Metabolite changes in mouse splenic NK cells after 3 days of IL-2 and IL-15 culture

Mouse splenic NK cells were either extracted right after isolation or cultured for three days with the cytokines IL-2 and IL-15, which drive NK cell survival, proliferation and metabolic activation. IL-2 and IL-15 signal through a shared receptor beta chain and the common gamma chain, activating JAK-STAT and mTOR pathways. Polar metabolites were measured by HILIC in negative ion mode.

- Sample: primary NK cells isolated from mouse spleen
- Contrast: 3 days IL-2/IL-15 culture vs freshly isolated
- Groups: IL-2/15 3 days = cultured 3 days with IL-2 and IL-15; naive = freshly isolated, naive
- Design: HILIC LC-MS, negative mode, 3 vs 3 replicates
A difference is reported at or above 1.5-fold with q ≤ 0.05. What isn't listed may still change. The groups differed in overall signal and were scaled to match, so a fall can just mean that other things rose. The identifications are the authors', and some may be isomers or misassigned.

Of 46 compounds compared, 5 were higher and 1 lower in “IL-2/15 3 days” than in “naive”.

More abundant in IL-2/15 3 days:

| compound | fold | same direction in |
| --- | --- | --- |
| Glutamine | 6.2-fold | 3/3 |
| Phosphoserine | 3.9-fold | 3/3 |
| N-Acetylglucosamine phosphate | 3.2-fold | 3/3 |

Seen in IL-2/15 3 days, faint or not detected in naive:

| compound | replicates detected |
| --- | --- |
| Carbamoylaspartic acid | 3/3 |
| Dihydroxyacetone phosphate | 3/3 |

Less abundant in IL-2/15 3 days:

| compound | fold | same direction in |
| --- | --- | --- |
| Oleic acid | 16-fold | 3/3 |

Carbamoylaspartate, an early intermediate of de novo pyrimidine synthesis, and dihydroxyacetone phosphate, a glycolytic intermediate, were detected only after culture, consistent with the anabolic growth of activated lymphocytes. Glutamine rises and free oleic acid falls. The comparison spans both cytokine activation and three days in serum-containing medium, so effects of culture itself cannot be separated from those of the cytokines.